Title: Proteins released by cultured human circulating angiogenic cells in serum-free medium (rows 1–370 of 1112)

Circulating angiogenic cells, also called early endothelial progenitor cells, were grown for a week from human peripheral blood mononuclear cells on fibronectin-coated plates. These cells are thought to support blood-vessel repair mainly by releasing factors that act on other cells. After overnight serum starvation, the cells were kept for 2 h in basal medium and then for 5 h in fresh serum-free medium, and the collected, concentrated supernatant was analysed. These are the untreated controls in a study of how factors released by atherosclerotic carotid plaques change what these cells secrete.

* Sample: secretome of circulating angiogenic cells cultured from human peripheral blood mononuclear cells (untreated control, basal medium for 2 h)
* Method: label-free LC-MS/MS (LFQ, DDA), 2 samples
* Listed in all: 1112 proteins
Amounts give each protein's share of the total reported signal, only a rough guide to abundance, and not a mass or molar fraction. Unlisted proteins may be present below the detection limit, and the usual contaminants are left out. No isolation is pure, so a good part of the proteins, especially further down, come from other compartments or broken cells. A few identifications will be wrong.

gene	protein name	share (ppm)	detected in	usual location
ACTB	Actin, cytoplasmic 1	110000	2/2	cytoplasm and cytoskeleton
H4C1	Histone H4	33000	2/2	nucleus and chromosome
VIM	Vimentin	32000	2/2	cytoplasm and cytoskeleton
H2BC11	Histone H2B type 1-J	26000	2/2	nucleus and chromosome
MSN	Moesin	21000	2/2	cell membrane and cytoplasm
TMSB4X	Thymosin beta-4	20000	2/2	cytoplasm and cytoskeleton
PKM	Pyruvate kinase PKM	19000	2/2	cytoplasm and nucleus
ENO1	Alpha-enolase	16000	2/2	cytoplasm and cell membrane
LCP1	Plastin-2	14000	2/2	cytoplasm and cytoskeleton
MYH9	Myosin-9	13000	2/2	cytoplasm and cytoskeleton
TPI1	Triosephosphate isomerase	13000	2/2	cytoplasm
GAPDH	Glyceraldehyde-3-phosphate dehydrogenase	13000	2/2	cytoplasm and cytosol
H3-3A	Histone H3.3	13000	2/2	nucleus and chromosome
CFL1	Cofilin-1	12000	2/2	nucleus and cytoplasm
PFN1	Profilin-1	11000	2/2	cytoplasm and cytoskeleton
PPIA	Peptidyl-prolyl cis-trans isomerase A	11000	2/2	cytoplasm and secreted
CAPG	Macrophage-capping protein	11000	2/2	nucleus and cytoplasm
PGK1	Phosphoglycerate kinase 1	10000	2/2	cytoplasm and cytosol
ALDOA	Fructose-bisphosphate aldolase A	10000	2/2	cytoplasm and myofibril
AHNAK	Neuroblast differentiation-associated protein AHNAK	10000	2/2	nucleus
TUBB	Tubulin beta chain	9700	2/2	cytoplasm and cytoskeleton
FLNA	Filamin-A	9700	2/2	cytoplasm and cell cortex
CTSD	Cathepsin D	9400	2/2	lysosome and melanosome
HSPA8	Heat shock cognate 71 kDa protein	9000	2/2	cytoplasm and melanosome
H2AC6/H2AC25/H2AC4	Histone H2A type 1-C	8600	2/2	nucleus and chromosome
PSAP	Prosaposin	8100	2/2	lysosome and secreted
TKT	Transketolase	8100	2/2	
HMGB1/HMGB1P1	High mobility group protein B1	7300	2/2	nucleus and chromosome
LGALS1	Galectin-1	6900	2/2	secreted and extracellular space
EEF1A1/EEF1A1P5/EEF1A2	Elongation factor 1-alpha 1	6300	2/2	cytoplasm and nucleus
SEPTIN1	Septin-1	6100	1/2	cytoplasm and cytoskeleton
SOD2	Superoxide dismutase [Mn], mitochondrial	5800	2/2	mitochondrion
YWHAZ	14-3-3 protein zeta/delta	5800	2/2	cytoplasm and melanosome
H1-4	Histone H1.4	5700	2/2	nucleus and chromosome
PRDX1	Peroxiredoxin-1	5500	2/2	cytoplasm and melanosome
S100A9	Protein S100-A9	5300	2/2	secreted and cytoplasm
CORO1A	Coronin-1A	5300	2/2	cytoplasm and cytoskeleton
FTL	Ferritin light chain	5100	2/2	cytoplasmic vesicle and autophagosome
CTSB	Cathepsin B	5000	2/2	lysosome and melanosome
ANXA1	Annexin A1	4900	2/2	nucleus and cytoplasm
S100A11	Protein S100-A11	4700	2/2	cytoplasm and nucleus
TLN1	Talin-1	4700	2/2	cell projection and ruffle membrane
ANXA2/ANXA2P2	Annexin A2	4600	2/2	secreted and extracellular space
HSPA5	Endoplasmic reticulum chaperone BiP	4400	2/2	endoplasmic reticulum and melanosome
PLEC	Plectin	4300	2/2	cytoplasm and cytoskeleton
PDIA3	Protein disulfide-isomerase A3	4200	2/2	endoplasmic reticulum and melanosome
B2M	Beta-2-microglobulin	3900	2/2	secreted and cell surface
LYZ	Lysozyme C	3700	2/2	secreted
NAMPT	Nicotinamide phosphoribosyltransferase	3600	2/2	nucleus and cytoplasm
IDH1	Isocitrate dehydrogenase [NADP] cytoplasmic	3500	2/2	cytoplasm and cytosol
ACTN4	Alpha-actinin-4	3400	2/2	nucleus and cytoplasm
GRN	Progranulin	3400	2/2	secreted and lysosome
TUBA1B	Tubulin alpha-1B chain	3300	2/2	cytoplasm and cytoskeleton
CAP1	Adenylyl cyclase-associated protein 1	3300	2/2	cell membrane
HSP90AA1	Heat shock protein HSP 90-alpha	3100	2/2	nucleus and cytoplasm
HNRNPA2B1	Heterogeneous nuclear ribonucleoproteins A2/B1	3100	2/2	nucleus and nucleoplasm
ARHGDIB	Rho GDP-dissociation inhibitor 2	3100	2/2	cytoplasm and cytosol
CTSZ	Cathepsin Z	3000	2/2	lysosome
P4HB	Protein disulfide-isomerase	3000	2/2	endoplasmic reticulum and melanosome
CTSS	Cathepsin S	3000	2/2	lysosome and secreted
LAP3	Cytosol aminopeptidase	2900	2/2	cytoplasm
IFI30	Gamma-interferon-inducible lysosomal thiol reductase	2900	2/2	secreted and lysosome
PGD	6-phosphogluconate dehydrogenase, decarboxylating	2900	2/2	cytoplasm
SH3BGRL3	SH3 domain-binding glutamic acid-rich-like protein 3	2800	2/2	cytoplasm and cytosol
TMSB10	Thymosin beta-10	2800	2/2	cytoplasm and cytoskeleton
FTH1	Ferritin heavy chain	2800	2/2	cytoplasm and lysosome
TALDO1	Transaldolase	2700	2/2	nucleus and cytoplasm
YWHAG	14-3-3 protein gamma	2700	2/2	cytoplasm and cytosol
CD163	Scavenger receptor cysteine-rich type 1 protein M130	2600	2/2	secreted and cell membrane
LMNA	Prelamin-A/C	2600	2/2	nucleus and nucleoplasm
EEF2	Elongation factor 2	2500	2/2	cytoplasm and nucleus
VCP	Transitional endoplasmic reticulum ATPase	2500	2/2	cytoplasm and cytosol
MYL6	Myosin light polypeptide 6	2400	2/2	
LMNB1	Lamin-B1	2400	2/2	nucleus
GSTP1	Glutathione S-transferase P	2400	2/2	cytoplasm and mitochondrion
IQGAP1	Ras GTPase-activating-like protein IQGAP1	2400	2/2	cell membrane and nucleus
HNRNPA1/HNRNPA1L2	Heterogeneous nuclear ribonucleoprotein A1	2300	2/2	nucleus and cytoplasm
CALR	Calreticulin	2300	2/2	endoplasmic reticulum and cytoplasm
HSPA1A	Heat shock 70 kDa protein 1A	2300	2/2	
TAGLN2	Transgelin-2	2300	2/2	
ACTR3	Actin-related protein 3	2300	2/2	cytoplasm and cytoskeleton
CFH	Complement factor H	2300	1/2	secreted
SERPINB2	Plasminogen activator inhibitor 2	2300	2/2	cytoplasm and secreted
HSP90B1	Endoplasmin	2200	2/2	endoplasmic reticulum and sarcoplasmic reticulum lumen
MDH1	Malate dehydrogenase, cytoplasmic	2200	2/2	cytoplasm and cytosol
ACTC1/ACTA1	Actin, alpha cardiac muscle 1	2200	2/2	cytoplasm and cytoskeleton
PGAM1	Phosphoglycerate mutase 1	2200	2/2	
TYMP	Thymidine phosphorylase	2200	2/2	
C3	Complement C3	2100	2/2	secreted and cell surface
LDHB	L-lactate dehydrogenase B chain	2100	2/2	cytoplasm and mitochondrion
S100A8	Protein S100-A8	2100	2/2	secreted and cytoplasm
CNDP2	Cytosolic non-specific dipeptidase	2000	2/2	cytoplasm
TXN	Thioredoxin	2000	2/2	nucleus and cytoplasm
HNRNPU	Heterogeneous nuclear ribonucleoprotein U	1900	2/2	nucleus and chromosome
NCL	Nucleolin	1900	2/2	nucleus and nucleolus
MDH2	Malate dehydrogenase, mitochondrial	1900	2/2	mitochondrion
TPM3	Tropomyosin alpha-3 chain	1900	2/2	cytoplasm and cytoskeleton
MPO	Myeloperoxidase	1900	2/2	lysosome
SOD1	Superoxide dismutase [Cu-Zn]	1800	2/2	cytoplasm and nucleus
ARPC1B	Actin-related protein 2/3 complex subunit 1B	1800	2/2	cytoplasm and cytoskeleton
COTL1	Coactosin-like protein	1800	2/2	cytoplasm and cytoskeleton
GSN	Gelsolin	1800	2/2	cytoplasm and cytoskeleton
H2AC14/H2AC12/H2AJ/…	Histone H2A type 1-J	1700	2/2	nucleus and chromosome
HNRNPM	Heterogeneous nuclear ribonucleoprotein M	1700	2/2	nucleus and nucleolus
RPS27A/UBA52/UBB/…	Ubiquitin-ribosomal protein eS31 fusion protein	1700	2/2	cytoplasm and nucleus
PRDX2	Peroxiredoxin-2	1700	2/2	cytoplasm
BLVRB	Flavin reductase (NADPH)	1700	2/2	cytoplasm
EZR	Ezrin	1600	2/2	apical cell membrane and cell projection
HSP90AB1	Heat shock protein HSP 90-beta	1600	2/2	cytoplasm and melanosome
HLA-B	HLA class I histocompatibility antigen, B alpha chain	1600	2/2	cell membrane and endoplasmic reticulum
HMGB2	High mobility group protein B2	1600	2/2	nucleus and chromosome
LASP1	LIM and SH3 domain protein 1	1500	2/2	cytoplasm and cell cortex
TPM4	Tropomyosin alpha-4 chain	1500	2/2	cytoplasm and cytoskeleton
CLTC	Clathrin heavy chain 1	1500	2/2	cytoplasmic vesicle membrane and membrane
NPC2	NPC intracellular cholesterol transporter 2	1500	2/2	secreted and endoplasmic reticulum
THBS1	Thrombospondin-1	1500	2/2	secreted and cell surface
GNS	N-acetylglucosamine-6-sulfatase	1500	2/2	lysosome
H2BC12/H2BC12L	Histone H2B type 1-K	1500	2/2	nucleus and chromosome
F13A1	Coagulation factor XIII A chain	1400	2/2	cytoplasm and secreted
HSPD1	60 kDa heat shock protein, mitochondrial	1400	2/2	mitochondrion
AKR1A1	Aldo-keto reductase family 1 member A1	1400	2/2	cytoplasm and cytosol
CAT	Catalase	1400	2/2	peroxisome
APOE	Apolipoprotein E	1400	2/2	secreted and extracellular space
WDR1	WD repeat-containing protein 1	1400	2/2	cytoplasm and cytoskeleton
GPI	Glucose-6-phosphate isomerase	1400	2/2	cytoplasm and secreted
ACTN1	Alpha-actinin-1	1400	2/2	cytoplasm and cytoskeleton
PSMC1	26S proteasome regulatory subunit 4	1400	2/2	cytoplasm and nucleus
LGALS3	Galectin-3	1400	2/2	cytoplasm and nucleus
LDHA	L-lactate dehydrogenase A chain	1400	2/2	cytoplasm
HNRNPK	Heterogeneous nuclear ribonucleoprotein K	1300	2/2	cytoplasm and nucleus
BASP1	Brain acid soluble protein 1	1300	2/2	cell membrane and cell projection
ATP5F1B	ATP synthase F(1) complex subunit beta, mitochondrial	1300	2/2	mitochondrion
RPS19	Small ribosomal subunit protein eS19	1300	2/2	cytoplasm and nucleus
CORO1C	Coronin-1C	1300	2/2	cell membrane and cell projection
YWHAB	14-3-3 protein beta/alpha	1300	2/2	cytoplasm and melanosome
HEXB	Beta-hexosaminidase subunit beta	1300	2/2	lysosome and cytoplasmic vesicle
ATP5F1A	ATP synthase F(1) complex subunit alpha, mitochondrial	1200	2/2	mitochondrion and cell membrane
ARHGDIA	Rho GDP-dissociation inhibitor 1	1200	2/2	cytoplasm
ARPC3	Actin-related protein 2/3 complex subunit 3	1200	2/2	cytoplasm and cytoskeleton
ASAH1	Acid ceramidase	1200	2/2	lysosome and secreted
CAPZB	F-actin-capping protein subunit beta	1200	2/2	cytoplasm and cytoskeleton
ADA	Adenosine deaminase	1200	2/2	cell membrane and cell junction
HNRNPD	Heterogeneous nuclear ribonucleoprotein D0	1200	2/2	nucleus and cytoplasm
UBA1	Ubiquitin-like modifier-activating enzyme 1	1200	2/2	cytoplasm and mitochondrion
GDI2	Rab GDP dissociation inhibitor beta	1100	2/2	cytoplasm and membrane
ITGB2	Integrin beta-2	1100	2/2	cell membrane and membrane raft
PARK7	Parkinson disease protein 7	1100	2/2	cell membrane and cytoplasm
S100A4	Protein S100-A4	1100	2/2	secreted and nucleus
CA1	Carbonic anhydrase 1	1100	2/2	cytoplasm
LGMN	Legumain	1100	2/2	lysosome
MACROH2A1	Core histone macro-H2A.1	1100	2/2	nucleus and chromosome
HLA-A	HLA class I histocompatibility antigen, A alpha chain	1100	2/2	cell membrane and endoplasmic reticulum
PDIA4	Protein disulfide-isomerase A4	1100	2/2	endoplasmic reticulum and melanosome
HNRNPC/HNRNPCL1	Heterogeneous nuclear ribonucleoproteins C1/C2	1100	2/2	nucleus
DNASE2	Deoxyribonuclease-2-alpha	1100	2/2	lysosome
CLIC1	Chloride intracellular channel protein 1	1000	2/2	nucleus and cytoplasm
RAC2	Ras-related C3 botulinum toxin substrate 2	1000	2/2	cytoplasm
SNX3	Sorting nexin-3	1000	2/2	early endosome and cytoplasmic vesicle
PCBP1	Poly(rC)-binding protein 1	1000	2/2	nucleus and cytoplasm
FUCA1	Tissue alpha-L-fucosidase	1000	2/2	lysosome
C4A	Complement C4-A	1000	1/2	secreted and synapse
ANXA6	Annexin A6	1000	2/2	cytoplasm and melanosome
KCTD12	BTB/POZ domain-containing protein KCTD12	1000	2/2	presynaptic cell membrane and postsynaptic cell membrane
PPIB	Peptidyl-prolyl cis-trans isomerase B	1000	2/2	virion and endoplasmic reticulum
RPS10	Small ribosomal subunit protein eS10	990	2/2	cytoplasm and nucleus
HCLS1	Hematopoietic lineage cell-specific protein	980	2/2	membrane and cytoplasm
VASP	Vasodilator-stimulated phosphoprotein	980	2/2	cytoplasm and cytoskeleton
ACTR2	Actin-related protein 2	980	2/2	cytoplasm and cytoskeleton
SERPINB1	Leukocyte elastase inhibitor	980	2/2	secreted and cytoplasm
UGP2	UTP--glucose-1-phosphate uridylyltransferase	960	2/2	cytoplasm
CDC42	Cell division control protein 42 homolog	950	2/2	cell membrane and cytoplasm
TUBB4B	Tubulin beta-4B chain	940	2/2	cytoplasm and cytoskeleton
CLU	Clusterin	920	1/2	secreted and cytoplasm
RPS5	Small ribosomal subunit protein uS7	920	2/2	cytoplasm and nucleus
CAPZA1	F-actin-capping protein subunit alpha-1	900	2/2	cytoplasm and cytoskeleton
VAT1	Synaptic vesicle membrane protein VAT-1 homolog	880	2/2	cytoplasm and mitochondrion
RNASE1	Ribonuclease pancreatic	880	2/2	secreted
RPS8	Small ribosomal subunit protein eS8	870	2/2	cytoplasm and membrane
CANX	Calnexin	870	2/2	endoplasmic reticulum and mitochondrion
RPL23A	Large ribosomal subunit protein uL23	870	2/2	cytoplasm and nucleus
GPNMB	Transmembrane glycoprotein NMB	860	2/2	cell membrane and melanosome membrane
APEX1	DNA repair nuclease/redox regulator APEX1	860	2/2	nucleus and nucleolus
RPL13	Large ribosomal subunit protein eL13	860	2/2	cytoplasm
PSME1	Proteasome activator complex subunit 1	850	2/2	
HSD17B4	Peroxisomal multifunctional enzyme type 2	840	2/2	peroxisome
PEBP1	Phosphatidylethanolamine-binding protein 1	830	2/2	cytoplasm
ARPC4	Actin-related protein 2/3 complex subunit 4	830	2/2	cytoplasm and cytoskeleton
GLUL	Glutamine synthetase	830	2/2	cytoplasm and cytosol
CCT3	T-complex protein 1 subunit gamma	810	2/2	cytoplasm
RAB7A	Ras-related protein Rab-7a	800	2/2	cytoplasmic vesicle and phagosome membrane
CSTB	Cystatin-B	800	2/2	cytoplasm and nucleus
CA2	Carbonic anhydrase 2	800	2/2	cytoplasm and cell membrane
RNH1	Ribonuclease inhibitor	790	2/2	cytoplasm and nucleus
DPYSL2	Dihydropyrimidinase-related protein 2	790	2/2	cytoplasm and cytosol
GPX1	Glutathione peroxidase 1	780	2/2	cytoplasm and mitochondrion
LMNB2	Lamin-B2	780	2/2	nucleus
H1-10	Histone H1.10	770	2/2	nucleus and chromosome
EEF1D	Elongation factor 1-delta	760	2/2	nucleus
GNAI2	Guanine nucleotide-binding protein G(i) subunit alpha-2	760	2/2	cytoplasm and cytoskeleton
H1-0	Histone H1.0	750	2/2	nucleus and chromosome
ERP29	Endoplasmic reticulum resident protein 29	750	2/2	endoplasmic reticulum and melanosome
RPL4	Large ribosomal subunit protein uL4	740	2/2	cytoplasm
NPM1	Nucleophosmin	740	2/2	nucleus and nucleolus
CD14	Monocyte differentiation antigen CD14	730	2/2	cell membrane and secreted
XRCC6	X-ray repair cross-complementing protein 6	730	2/2	nucleus and chromosome
RPS4X	Small ribosomal subunit protein eS4, X isoform	730	2/2	cytoplasm and nucleus
DBNL	Drebrin-like protein	730	2/2	cytoplasm and cytoskeleton
HLA-DRB1	HLA class II histocompatibility antigen, DRB1 beta chain	720	2/2	cell membrane and endoplasmic reticulum
STIP1	Stress-induced-phosphoprotein 1	720	2/2	cytoplasm and nucleus
FERMT3	Fermitin family homolog 3	720	2/2	cell projection and podosome
RPS3A	Small ribosomal subunit protein eS1	710	2/2	cytoplasm and nucleus
MARCKS	Myristoylated alanine-rich C-kinase substrate	710	2/2	cell membrane and cytoplasm
RHOA/RHOC	Transforming protein RhoA	690	2/2	cell membrane and cytoplasm
GLUD1	Glutamate dehydrogenase 1, mitochondrial	680	2/2	mitochondrion and endoplasmic reticulum
HSPA9	Stress-70 protein, mitochondrial	680	2/2	mitochondrion and nucleus
RPL15	Large ribosomal subunit protein eL15	650	2/2	cytoplasm
AKR1B1	Aldo-keto reductase family 1 member B1	650	2/2	cytoplasm
TMA7	Translation machinery-associated protein 7	650	2/2	
S100A10	Protein S100-A10	640	2/2	
CLTA	Clathrin light chain A	630	2/2	cytoplasmic vesicle membrane and membrane
HNRNPA3	Heterogeneous nuclear ribonucleoprotein A3	630	2/2	nucleus
RPL28	Large ribosomal subunit protein eL28	620	2/2	cytoplasm
CORO1B	Coronin-1B	620	2/2	cytoplasm and cytoskeleton
CD44	CD44 antigen	610	2/2	cell membrane and cell projection
SERPINA3	Alpha-1-antichymotrypsin	600	1/2	secreted
ALDH1A1	Aldehyde dehydrogenase 1A1	590	2/2	cytoplasm and cytosol
ARPC2	Actin-related protein 2/3 complex subunit 2	590	2/2	cytoplasm and cytoskeleton
ANXA5	Annexin A5	580	2/2	
RPLP0/RPLP0P6	Large ribosomal subunit protein uL10	580	2/2	nucleus and cytoplasm
EIF5A/EIF5A2/EIF5AL1	Eukaryotic translation initiation factor 5A-1	580	2/2	cytoplasm and nucleus
MIF	Macrophage migration inhibitory factor	570	2/2	secreted and cytoplasm
SH3BGRL	Adapter SH3BGRL	570	2/2	cytoplasm and cytosol
PRDX6	Peroxiredoxin-6	560	2/2	cytoplasm and lysosome
LSP1	Lymphocyte-specific protein 1	560	2/2	cell membrane
CCT8	T-complex protein 1 subunit theta	560	2/2	cytoplasm and cytoskeleton
SFPQ	Splicing factor, proline- and glutamine-rich	560	2/2	nucleus and cytoplasm
HSPE1	10 kDa heat shock protein, mitochondrial	560	2/2	mitochondrion
YWHAE	14-3-3 protein epsilon	550	2/2	nucleus and cytoplasm
FKBP5	Peptidyl-prolyl cis-trans isomerase FKBP5	550	2/2	cytoplasm and nucleus
RAP1B/RAP1BL	Ras-related protein Rap-1b	540	2/2	cell membrane and cytoplasm
FBLN1	Fibulin-1	540	2/2	secreted and extracellular space
XRCC5	X-ray repair cross-complementing protein 5	530	2/2	nucleus and nucleolus
RNPEP	Aminopeptidase B	530	2/2	secreted
S100A6	Protein S100-A6	530	2/2	nucleus and cytoplasm
APCS	Serum amyloid P-component	530	1/2	secreted
EEF1G	Elongation factor 1-gamma	530	2/2	
PTMA	Prothymosin alpha	530	2/2	nucleus
HRG	Histidine-rich glycoprotein	520	1/2	secreted
TXNRD1	Thioredoxin reductase 1, cytoplasmic	520	2/2	cytoplasm and nucleus
ATOX1	Copper transport protein ATOX1	520	2/2	
PSMA1	Proteasome subunit alpha type-1	520	2/2	cytoplasm and nucleus
ATP6V1B2	V-type proton ATPase subunit B, brain isoform	510	2/2	apical cell membrane and melanosome
SAMHD1	Deoxynucleoside triphosphate triphosphohydrolase SAMHD1	510	2/2	nucleus and chromosome
HP1BP3	Heterochromatin protein 1-binding protein 3	500	2/2	nucleus and chromosome
RPS7	Small ribosomal subunit protein eS7	500	2/2	cytoplasm and cytoskeleton
ATP6V1A	V-type proton ATPase catalytic subunit A	490	2/2	cytoplasm and cytosol
NME2/NME2P1	Nucleoside diphosphate kinase B	490	2/2	cytoplasm and cell projection
RPL24	Large ribosomal subunit protein eL24	490	2/2	cytoplasm
RPL6	Large ribosomal subunit protein eL6	490	2/2	cytoplasm and cytosol
DDX17	Probable ATP-dependent RNA helicase DDX17	490	2/2	nucleus and nucleolus
HMGN4	High mobility group nucleosome-binding domain-containing protein 4	490	1/2	nucleus
SEPTIN7	Septin-7	490	2/2	cytoplasm and chromosome
GLOD4	Glyoxalase domain-containing protein 4	490	2/2	mitochondrion
CYRIB	CYFIP-related Rac1 interactor B	490	2/2	membrane and mitochondrion
CTSL	Procathepsin L	490	2/2	lysosome and apical cell membrane
RPL11	Large ribosomal subunit protein uL5	480	2/2	nucleus and nucleolus
RPL12	Large ribosomal subunit protein uL11	480	2/2	cytoplasm
G6PD	Glucose-6-phosphate 1-dehydrogenase	480	2/2	cytoplasm and cytosol
MVP	Major vault protein	480	2/2	cytoplasm and nucleus
RPS12	Small ribosomal subunit protein eS12	470	2/2	cytoplasm and nucleus
HMOX1	Heme oxygenase 1	470	2/2	endoplasmic reticulum
DEFA3/DEFA1	Neutrophil defensin 3	470	1/2	secreted
RPL10A	Large ribosomal subunit protein uL1	470	2/2	cytoplasm
GNB1	Guanine nucleotide-binding protein G(I)/G(S)/G(T) subunit beta-1	470	2/2	
PDIA6	Protein disulfide-isomerase A6	460	2/2	endoplasmic reticulum and cell membrane
PTPRC	Receptor-type tyrosine-protein phosphatase C	460	2/2	cell membrane and membrane raft
RPL18	Large ribosomal subunit protein eL18	460	2/2	cytoplasm and cytosol
TMPO	Lamina-associated polypeptide 2, isoforms beta/gamma	460	2/2	nucleus and cytoplasm
MYL12A/MYL12B	Myosin regulatory light chain 12A	460	2/2	
PEPD	Xaa-Pro dipeptidase	450	2/2	
H1-5	Histone H1.5	450	2/2	nucleus and chromosome
GIMAP4	GTPase IMAP family member 4	450	2/2	cytoplasm and cytosol
SERPINB9	Serpin B9	450	2/2	cytoplasm
RPL5	Large ribosomal subunit protein uL18	450	2/2	cytoplasm and nucleus
GM2A	Ganglioside GM2 activator	450	2/2	lysosome
PGLS	6-phosphogluconolactonase	440	2/2	cytoplasm
GRB2	Growth factor receptor-bound protein 2	440	2/2	nucleus and cytoplasm
PTBP1	Polypyrimidine tract-binding protein 1	440	2/2	nucleus
MTPN	Myotrophin	440	2/2	cytoplasm and nucleus
TGFBI	Transforming growth factor-beta-induced protein ig-h3	430	2/2	secreted and extracellular space
TNC	Tenascin	430	1/2	secreted and extracellular space
H1-2	Histone H1.2	430	2/2	nucleus and chromosome
LAMP1	Lysosome-associated membrane glycoprotein 1	430	2/2	lysosome and endosome membrane
SUB1	Activated RNA polymerase II transcriptional coactivator p15	430	2/2	nucleus
EIF3A	Eukaryotic translation initiation factor 3 subunit A	430	2/2	cytoplasm
CST3	Cystatin-C	420	2/2	secreted
GAA	Lysosomal alpha-glucosidase	420	2/2	lysosome
RPSA	Small ribosomal subunit protein uS2	420	2/2	cell membrane and cytoplasm
RPL8	Large ribosomal subunit protein uL2	420	2/2	cytoplasm
HMGN2/HMGN3	Non-histone chromosomal protein HMG-17	410	1/2	nucleus and cytoplasm
HDGF	Hepatoma-derived growth factor	410	2/2	nucleus and cytoplasm
RPS2	Small ribosomal subunit protein uS5	410	2/2	cytoplasm and nucleus
RBMX/RBMXL1	RNA-binding motif protein, X chromosome	410	2/2	nucleus
RPS23	Small ribosomal subunit protein uS12	410	2/2	cytoplasm and cytosol
RAN	GTP-binding nuclear protein Ran	400	2/2	nucleus and cytoplasm
PSMA6	Proteasome subunit alpha type-6	400	2/2	cytoplasm and nucleus
PDXK	Pyridoxal kinase	400	2/2	cytoplasm and cytosol
DDX39B	Spliceosome RNA helicase DDX39B	400	2/2	nucleus and cytoplasm
RPS6	Small ribosomal subunit protein eS6	390	2/2	cytoplasm and nucleus
SERBP1	SERPINE1 mRNA-binding protein 1	390	2/2	cytoplasm and nucleus
LUM	Lumican	390	1/2	secreted and extracellular space
PTGES3	Prostaglandin E synthase 3	390	2/2	cytoplasm
SPTA1	Spectrin alpha chain, erythrocytic 1	390	2/2	cytoplasm and cytoskeleton
CCT5	T-complex protein 1 subunit epsilon	390	2/2	cytoplasm and cytoskeleton
ALDH9A1	4-trimethylaminobutyraldehyde dehydrogenase	390	2/2	cytoplasm and cytosol
H2AZ2/H2AZ1	Histone H2A.V	380	2/2	nucleus and chromosome
CCT2	T-complex protein 1 subunit beta	380	2/2	cytoplasm
CLC	Galectin-10	380	1/2	cytoplasm and cytosol
RPS18	Small ribosomal subunit protein uS13	380	2/2	cytoplasm
HK1	Hexokinase-1	380	2/2	mitochondrion and cytoplasm
ILF3	Interleukin enhancer-binding factor 3	370	2/2	nucleus and nucleolus
IQGAP2	Ras GTPase-activating-like protein IQGAP2	370	2/2	
TCP1	T-complex protein 1 subunit alpha	370	2/2	cytoplasm and cytosol
PLD3	5'-3' exonuclease PLD3	370	2/2	endoplasmic reticulum and lysosome
HSPA4	Heat shock 70 kDa protein 4	370	2/2	cytoplasm
PSMD6	26S proteasome non-ATPase regulatory subunit 6	370	2/2	
CP	Ceruloplasmin	370	1/2	secreted
PSME2	Proteasome activator complex subunit 2	370	2/2	
RPL3	Large ribosomal subunit protein uL3	370	2/2	nucleus and nucleolus
RPL14	Large ribosomal subunit protein eL14	370	2/2	cytoplasm
HLA-DRA	HLA class II histocompatibility antigen, DR alpha chain	370	2/2	cell membrane and endoplasmic reticulum
TUBB8	Tubulin beta-8 chain	360	2/2	cytoplasm and cytoskeleton
OSTF1	Osteoclast-stimulating factor 1	360	2/2	cytoplasm
HNRNPR	Heterogeneous nuclear ribonucleoprotein R	360	2/2	nucleus and microsome
SRSF3	Serine/arginine-rich splicing factor 3	350	2/2	nucleus and cytoplasm
PRDX5	Peroxiredoxin-5, mitochondrial	350	2/2	mitochondrion and cytoplasm
HEXA	Beta-hexosaminidase subunit alpha	350	2/2	lysosome
NAGK	N-acetyl-D-glucosamine kinase	350	2/2	
ANP32A	Acidic leucine-rich nuclear phosphoprotein 32 family member A	340	2/2	nucleus and cytoplasm
SLC4A1	Band 3 anion transport protein	340	2/2	cell membrane and basolateral cell membrane
DYNC1H1	Cytoplasmic dynein 1 heavy chain 1	340	2/2	cytoplasm and cytoskeleton
GNB2	Guanine nucleotide-binding protein G(I)/G(S)/G(T) subunit beta-2	340	2/2	cytoplasm and perinuclear region
GANAB	Neutral alpha-glucosidase AB	340	2/2	endoplasmic reticulum and Golgi
EFEMP1	EGF-containing fibulin-like extracellular matrix protein 1	340	1/2	secreted and extracellular space
RPS3	Small ribosomal subunit protein uS3	340	2/2	cytoplasm and nucleus
PTPN6	Tyrosine-protein phosphatase non-receptor type 6	330	2/2	cytoplasm and nucleus
DPP7	Dipeptidyl peptidase 2	330	2/2	lysosome and cytoplasmic vesicle
RPL31	Large ribosomal subunit protein eL31	330	2/2	cytoplasm
PRKCSH	Glucosidase 2 subunit beta	330	2/2	endoplasmic reticulum
AK2	Adenylate kinase 2, mitochondrial	330	2/2	mitochondrion
PABPC1	Polyadenylate-binding protein 1	330	2/2	cytoplasm and stress granule
SND1	Staphylococcal nuclease domain-containing protein 1	330	2/2	cytoplasm and nucleus
IDH2	Isocitrate dehydrogenase [NADP], mitochondrial	330	2/2	mitochondrion
LTA4H	Leukotriene A-4 hydrolase	320	2/2	cytoplasm
RPS11	Small ribosomal subunit protein uS17	320	2/2	cytoplasm and nucleus
ATP6V1G1	V-type proton ATPase subunit G 1	320	2/2	apical cell membrane
SNX2	Sorting nexin-2	320	2/2	early endosome membrane and cell projection
VCL	Vinculin	320	2/2	cell membrane and cell junction
SNX6	Sorting nexin-6	320	2/2	early endosome and early endosome membrane
RAB5C	Ras-related protein Rab-5C	320	2/2	cell membrane and early endosome membrane
TUFM	Elongation factor Tu, mitochondrial	310	2/2	mitochondrion
HNRNPL	Heterogeneous nuclear ribonucleoprotein L	310	2/2	nucleus and nucleoplasm
PLEKHO2	Pleckstrin homology domain-containing family O member 2	310	2/2	
SEC22B	Vesicle-trafficking protein SEC22b	310	2/2	endoplasmic reticulum and Golgi
CCT4	T-complex protein 1 subunit delta	310	2/2	cytoplasm and melanosome
CAST	Calpastatin	310	2/2	
RNASET2	Ribonuclease T2	300	2/2	secreted and lysosome
PSMA2	Proteasome subunit alpha type-2	300	2/2	cytoplasm and nucleus
CCT6A	T-complex protein 1 subunit zeta	300	2/2	cytoplasm
NCF2	Neutrophil cytosol factor 2	300	2/2	cytoplasm

Much of the top of the list is intracellular material, such as actin, histones, glycolytic enzymes and chaperones, so some of the protein probably comes from leaky or dying cells rather than from classical secretion. Myeloid proteins such as plastin-2, coronin-1A, S100-A9 and lysozyme rank high, which fits the monocytic character of these cells. Values are each protein's share of the total protein signal in the sample, not absolute amounts.